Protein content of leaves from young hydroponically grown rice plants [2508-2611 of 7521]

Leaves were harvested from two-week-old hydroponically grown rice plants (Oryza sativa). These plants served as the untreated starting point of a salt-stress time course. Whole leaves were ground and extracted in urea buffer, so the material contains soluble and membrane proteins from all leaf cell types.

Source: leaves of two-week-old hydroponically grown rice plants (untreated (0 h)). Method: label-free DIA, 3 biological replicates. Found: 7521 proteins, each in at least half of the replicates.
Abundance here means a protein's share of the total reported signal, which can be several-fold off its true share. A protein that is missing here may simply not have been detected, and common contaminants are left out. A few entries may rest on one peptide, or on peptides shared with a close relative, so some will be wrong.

{"rank": 2508, "symbol": "STT3B", "accession": "Q7XQ88", "protein name": "Dolichyl-diphosphooligosaccharide--protein glycosyltransferase subunit STT3B", "amount (ppm)": 58}
{"rank": 2509, "symbol": "Os06g0265000", "accession": "Q43011", "protein name": "Asparagine synthetase [glutamine-hydrolyzing] 2", "amount (ppm)": 58}
{"rank": 2510, "symbol": "Os11g0629200", "accession": "A0A8J8YHU0", "protein name": "Os11g0629200 protein", "amount (ppm)": 58}
{"rank": 2511, "symbol": "Os02g0833300", "accession": "A0A0P0VRS6", "protein name": "Os02g0833300 protein", "amount (ppm)": 58}
{"rank": 2512, "symbol": "Os05g0111200", "accession": "A0A0P0WH60", "protein name": "Amino acid selective channel protein", "amount (ppm)": 58}
{"rank": 2513, "symbol": "Os04g0303900", "accession": "A0A0P0W8N1", "protein name": "Os04g0303900 protein", "amount (ppm)": 58}
{"rank": 2514, "symbol": "Os10g0503700", "accession": "Q109G2", "protein name": "DEAD-box ATP-dependent RNA helicase 12", "amount (ppm)": 58}
{"rank": 2515, "symbol": "RIBA2", "accession": "Q0E079", "protein name": "Probable bifunctional riboflavin biosynthesis protein RIBA 2, chloroplastic", "amount (ppm)": 58}
{"rank": 2516, "symbol": "Os12g0264500", "accession": "Q2QUG4", "protein name": "3-hydroxyisobutyryl-CoA hydrolase", "amount (ppm)": 58}
{"rank": 2517, "symbol": "Os02g0538000", "accession": "B9F0E6", "protein name": "threonine--tRNA ligase", "amount (ppm)": 58}
{"rank": 2518, "symbol": "Os07g0600700", "accession": "A0A0P0X8J9", "protein name": "Os07g0600700 protein", "amount (ppm)": 58}
{"rank": 2519, "symbol": "Os12g0566100", "accession": "A3CII2", "protein name": "Os12g0566100 protein", "amount (ppm)": 58}
{"rank": 2520, "symbol": "Os05g0499600", "accession": "A0A0P0WP67", "protein name": "Glycosyltransferase", "amount (ppm)": 58}
{"rank": 2521, "symbol": "P0705A05.111", "accession": "Q0J3M3", "protein name": "Iron inhibited ABC transporter 2", "amount (ppm)": 58}
{"rank": 2522, "symbol": "Os03g0387800", "accession": "Q0DRG3", "protein name": "Expressed protein", "amount (ppm)": 58}
{"rank": 2523, "symbol": "UAH", "accession": "Q2QMN7", "protein name": "Ureidoglycolate hydrolase", "amount (ppm)": 58}
{"rank": 2524, "symbol": "OsJ_29182", "accession": "A3BYC3", "protein name": "4-coumarate--CoA ligase", "amount (ppm)": 58}
{"rank": 2525, "symbol": "NFYB10", "accession": "Q69J40", "protein name": "Nuclear transcription factor Y subunit B-10", "amount (ppm)": 58}
{"rank": 2526, "symbol": "OsJ_15196", "accession": "A0A8J8XLC9", "protein name": "Isopropylmalate dehydrogenase-like domain-containing protein", "amount (ppm)": 58}
{"rank": 2527, "symbol": "EXPB4", "accession": "Q94LR4", "protein name": "Expansin-B4", "amount (ppm)": 58}
{"rank": 2528, "symbol": "Os04g0129500", "accession": "A0A0P0W6F0", "protein name": "Os04g0129500 protein", "amount (ppm)": 58}
{"rank": 2529, "symbol": "Os06g0170500", "accession": "Q5SNN4", "protein name": "Zinc finger CCCH domain-containing protein 40", "amount (ppm)": 58}
{"rank": 2530, "symbol": "Os01g0913000", "accession": "Q8S091", "protein name": "Thioredoxin F, chloroplastic", "amount (ppm)": 58}
{"rank": 2531, "symbol": "Os03g0219300", "accession": "B9F689", "protein name": "Tubulin alpha chain", "amount (ppm)": 58}
{"rank": 2532, "symbol": "Os06g0136800", "accession": "B9FRD8", "protein name": "ATP-dependent Clp protease proteolytic subunit", "amount (ppm)": 58}
{"rank": 2533, "symbol": "Os05g0455600", "accession": "A0A5S6RBZ4", "protein name": "PRA1 family protein", "amount (ppm)": 57}
{"rank": 2534, "symbol": "Os02g0106800", "accession": "A0A0P0VDR6", "protein name": "Os02g0106800 protein", "amount (ppm)": 57}
{"rank": 2535, "symbol": "P0401G10.25-1", "accession": "B9EWK4", "protein name": "Os01g0960400 protein", "amount (ppm)": 57}
{"rank": 2536, "symbol": "OsJ_32106", "accession": "B9G6J6", "protein name": "Monocopper oxidase-like protein SKU5", "amount (ppm)": 57}
{"rank": 2537, "symbol": "Os01g0138900", "accession": "A0A0P0UYG2", "protein name": "Dipeptide epimerase", "amount (ppm)": 57}
{"rank": 2538, "symbol": "Os11g0199700", "accession": "Q0IU14", "protein name": "Os11g0199700 protein", "amount (ppm)": 57}
{"rank": 2539, "symbol": "ACA10", "accession": "Q2QMX9", "protein name": "Calcium-transporting ATPase 10, plasma membrane-type", "amount (ppm)": 57}
{"rank": 2540, "symbol": "OsJ_14919", "accession": "A0A8J8YI60", "protein name": "Uncharacterized protein", "amount (ppm)": 57}
{"rank": 2541, "symbol": "Os03g0685000", "accession": "A0A5S6R7Q0", "protein name": "Ferredoxin", "amount (ppm)": 57}
{"rank": 2542, "symbol": "Os07g0148200", "accession": "A3BGK8", "protein name": "Glycosyltransferase", "amount (ppm)": 57}
{"rank": 2543, "symbol": "Os09g0556500", "accession": "Q0IZQ2", "protein name": "Cysteine--tRNA ligase CPS1 homolog, chloroplastic/mitochondrial", "amount (ppm)": 57}
{"rank": 2544, "symbol": "Os12g0107700", "accession": "A0A8J8XKF9", "protein name": "Os12g0107700 protein", "amount (ppm)": 57}
{"rank": 2545, "symbol": "PRX74", "accession": "P37834", "protein name": "Peroxidase 1", "amount (ppm)": 57}
{"rank": 2546, "symbol": "Os02g0149800", "accession": "Q67UX7", "protein name": "Probable protein phosphatase 2C 10", "amount (ppm)": 57}
{"rank": 2547, "symbol": "Os12g0624000", "accession": "Q2QLY4", "protein name": "5-methyltetrahydropteroyltriglutamate--homocysteine methyltransferase 2", "amount (ppm)": 57}
{"rank": 2548, "symbol": "OsJ_05305", "accession": "A3A2Y5", "protein name": "Uncharacterized protein", "amount (ppm)": 57}
{"rank": 2549, "symbol": "OSJNBa0004L11.25", "accession": "Q10EC7", "protein name": "Expressed protein (With alternative splicing)", "amount (ppm)": 57}
{"rank": 2550, "symbol": "Os04g0175600", "accession": "A0A0P0W6T8", "protein name": "OSJNBa0039G19.10 protein", "amount (ppm)": 57}
{"rank": 2551, "symbol": "OSJNAb0075K12.31", "accession": "A0A5S6RA18", "protein name": "DNA-directed RNA polymerase", "amount (ppm)": 57}
{"rank": 2552, "symbol": "LOC_Os03g44500", "accession": "Q10G19", "protein name": "Serine/threonine-protein phosphatase", "amount (ppm)": 57}
{"rank": 2553, "symbol": "Os03g0708100", "accession": "Q10E49", "protein name": "Phytanoyl-CoA dioxygenase 1", "amount (ppm)": 57}
{"rank": 2554, "symbol": "Os12g0468600", "accession": "A0A8J8YNE9", "protein name": "Os12g0468600 protein", "amount (ppm)": 57}
{"rank": 2555, "symbol": "Os03g0175600", "accession": "B9FBL8", "protein name": "Os03g0175600 protein", "amount (ppm)": 57}
{"rank": 2556, "symbol": "Os06g0254700", "accession": "A0A0P0WVC1", "protein name": "Calcium binding protein", "amount (ppm)": 57}
{"rank": 2557, "symbol": "ADF7", "accession": "Q0DLA3", "protein name": "Actin-depolymerizing factor 7", "amount (ppm)": 57}
{"rank": 2558, "symbol": "Os01g0764400", "accession": "A2ZY47", "protein name": "Chorismate mutase", "amount (ppm)": 57}
{"rank": 2559, "symbol": "OsJ_16452", "accession": "A3AY59", "protein name": "MPN domain-containing protein", "amount (ppm)": 57}
{"rank": 2560, "symbol": "OsJ_03566", "accession": "A0A8J8Y7W1", "protein name": "Formamidase", "amount (ppm)": 57}
{"rank": 2561, "symbol": "OsJ_33470", "accession": "B9GA35", "protein name": "Sucrose-phosphate synthase", "amount (ppm)": 57}
{"rank": 2562, "symbol": "Os01g0360600", "accession": "Q94DR2", "protein name": "Dephospho-CoA kinase", "amount (ppm)": 57}
{"rank": 2563, "symbol": "Os04g0606400", "accession": "A0A0P0WEF7", "protein name": "alpha-1,2-Mannosidase", "amount (ppm)": 57}
{"rank": 2564, "symbol": "OsJ_18217", "accession": "B9FP49", "protein name": "Uncharacterized protein", "amount (ppm)": 56}
{"rank": 2565, "symbol": "Os01g0963400", "accession": "Q5JMR9", "protein name": "Thioredoxin Y, chloroplastic", "amount (ppm)": 56}
{"rank": 2566, "symbol": "OsJ_10668", "accession": "A3AHG6", "protein name": "magnesium chelatase", "amount (ppm)": 56}
{"rank": 2567, "symbol": "BIG", "accession": "A0A3R5SQC7", "protein name": "Auxin transport protein BIG", "amount (ppm)": 56}
{"rank": 2568, "symbol": "Os03g0336300", "accession": "Q0DS34", "protein name": "Os03g0336300 protein", "amount (ppm)": 56}
{"rank": 2569, "symbol": "OJ1136_F08.109", "accession": "A3BJS9", "protein name": "Anthranilate phosphoribosyltransferase", "amount (ppm)": 56}
{"rank": 2570, "symbol": "Os02g0567800", "accession": "A0A0P0VKM1", "protein name": "Os02g0567800 protein", "amount (ppm)": 56}
{"rank": 2571, "symbol": "Os10g0509200", "accession": "A0A0N7KS21", "protein name": "Os10g0509200 protein", "amount (ppm)": 56}
{"rank": 2572, "symbol": "ALDH5F1", "accession": "B9F3B6", "protein name": "Succinate-semialdehyde dehydrogenase, mitochondrial", "amount (ppm)": 56}
{"rank": 2573, "symbol": "OsJ_11898", "accession": "B9FA12", "protein name": "DNA-directed RNA polymerase subunit beta", "amount (ppm)": 56}
{"rank": 2574, "symbol": "P0644A02.13", "accession": "Q69QB4", "protein name": "ABA-responsive protein", "amount (ppm)": 56}
{"rank": 2575, "symbol": "LOC_Os12g16350", "accession": "Q2QUG2", "protein name": "3-hydroxyisobutyryl-CoA hydrolase", "amount (ppm)": 56}
{"rank": 2576, "symbol": "OsJ_01210", "accession": "A2ZRJ5", "protein name": "Pre-mRNA-splicing factor SPF27", "amount (ppm)": 56}
{"rank": 2577, "symbol": "Os07g0586500", "accession": "A0A0P0X882", "protein name": "Os07g0586500 protein", "amount (ppm)": 56}
{"rank": 2578, "symbol": "Os03g0337800", "accession": "A0A8J8Y344", "protein name": "Ribosomal protein L19", "amount (ppm)": 56}
{"rank": 2579, "symbol": "Os04g0595100", "accession": "A0A0P0WE77", "protein name": "OSJNba0093F12.3 protein", "amount (ppm)": 56}
{"rank": 2580, "symbol": "Os01g0106800", "accession": "A0A0P0UX93", "protein name": "Os01g0106800 protein", "amount (ppm)": 56}
{"rank": 2581, "symbol": "GLN1-2", "accession": "P14654", "protein name": "Glutamine synthetase cytosolic isozyme 1-2", "amount (ppm)": 56}
{"rank": 2582, "symbol": "OSJNBb0081B07.19", "accession": "A3AP64", "protein name": "Hsp70 binding protein", "amount (ppm)": 56}
{"rank": 2583, "symbol": "OSJNBa0028F23.5", "accession": "Q6ATR7", "protein name": "Alcohol dehydrogenase", "amount (ppm)": 56}
{"rank": 2584, "symbol": "OsJ_19523", "accession": "B9FLK8", "protein name": "TATA element modulatory factor 1 TATA binding domain-containing protein", "amount (ppm)": 56}
{"rank": 2585, "symbol": "Os05g0592600", "accession": "A0A0P0WRJ6", "protein name": "Eukaryotic translation initiation factor 5B", "amount (ppm)": 56}
{"rank": 2586, "symbol": "Os02g0139100", "accession": "B9F2M5", "protein name": "Os02g0139100 protein", "amount (ppm)": 56}
{"rank": 2587, "symbol": "Os02g0158100", "accession": "A0A0N7KEQ5", "protein name": "Os02g0158100 protein", "amount (ppm)": 56}
{"rank": 2588, "symbol": "Os01g0640132", "accession": "C7IXN6", "protein name": "Carbonic anhydrase", "amount (ppm)": 56}
{"rank": 2589, "symbol": "Os06g0472400", "accession": "A0A0P0WWQ3", "protein name": "Os06g0472400 protein", "amount (ppm)": 56}
{"rank": 2590, "symbol": "Os09g0553900", "accession": "A0A0P0XR80", "protein name": "Os09g0553900 protein", "amount (ppm)": 56}
{"rank": 2591, "symbol": "KMK0024M20.9", "accession": "Q5VMA5", "protein name": "Os06g0156600 protein", "amount (ppm)": 56}
{"rank": 2592, "symbol": "OsJ_09153", "accession": "B9FAF1", "protein name": "Uncharacterized protein", "amount (ppm)": 56}
{"rank": 2593, "symbol": "OJ1792_D02.5-1", "accession": "A0A0P0VLN2", "protein name": "Leucine-rich repeat-like protein", "amount (ppm)": 56}
{"rank": 2594, "symbol": "Os04g0487200", "accession": "A0A0P0WC07", "protein name": "OJ991113_30.7 protein", "amount (ppm)": 56}
{"rank": 2595, "symbol": "Os09g0491772", "accession": "A0A0P0XPB1", "protein name": "Os09g0491772 protein", "amount (ppm)": 56}
{"rank": 2596, "symbol": "OsJ_02081", "accession": "B9EXB9", "protein name": "Pre-mRNA-processing protein 40A", "amount (ppm)": 56}
{"rank": 2597, "symbol": "Os01g0564300", "accession": "A0A9K3Y6S5", "protein name": "peptidylprolyl isomerase", "amount (ppm)": 56}
{"rank": 2598, "symbol": "Os06g0591600", "accession": "A0A0P0WYL9", "protein name": "2-on-2 hemoglobin", "amount (ppm)": 56}
{"rank": 2599, "symbol": "Os08g0543600", "accession": "Q0J3Z9", "protein name": "Os08g0543600 protein", "amount (ppm)": 56}
{"rank": 2600, "symbol": "Os09g0557800", "accession": "A3C1F2", "protein name": "Transmembrane 9 superfamily member", "amount (ppm)": 56}
{"rank": 2601, "symbol": "SUS4", "accession": "Q10LP5", "protein name": "Sucrose synthase 4", "amount (ppm)": 55}
{"rank": 2602, "symbol": "OsJ_06278", "accession": "B9F518", "protein name": "Tr-type G domain-containing protein", "amount (ppm)": 55}
{"rank": 2603, "symbol": "Os01g0965900", "accession": "Q0JFR7", "protein name": "Os01g0965900 protein", "amount (ppm)": 55}
{"rank": 2604, "symbol": "Os08g0239000", "accession": "A0A0P0XDF5", "protein name": "Os08g0239000 protein", "amount (ppm)": 55}
{"rank": 2605, "symbol": "Os01g0916600", "accession": "A0A0P0VC83", "protein name": "Os01g0916600 protein", "amount (ppm)": 55}
{"rank": 2606, "symbol": "Os04g0446300", "accession": "B9FFE3", "protein name": "Signal peptidase complex subunit 2", "amount (ppm)": 55}
{"rank": 2607, "symbol": "Os09g0501850", "accession": "A0A0P0XP30", "protein name": "peptidylprolyl isomerase", "amount (ppm)": 55}
{"rank": 2608, "symbol": "P0666G10.103", "accession": "B9EYH3", "protein name": "MtN19", "amount (ppm)": 55}
{"rank": 2609, "symbol": "ILL7", "accession": "Q8H3C9", "protein name": "IAA-amino acid hydrolase ILR1-like 7", "amount (ppm)": 55}
{"rank": 2610, "symbol": "Os06g0215300", "accession": "Q0DDM2", "protein name": "Aminopeptidase C", "amount (ppm)": 55}
{"rank": 2611, "symbol": "PSA2", "accession": "Q6YUA8", "protein name": "Protein PHOTOSYSTEM I ASSEMBLY 2, chloroplastic", "amount (ppm)": 55}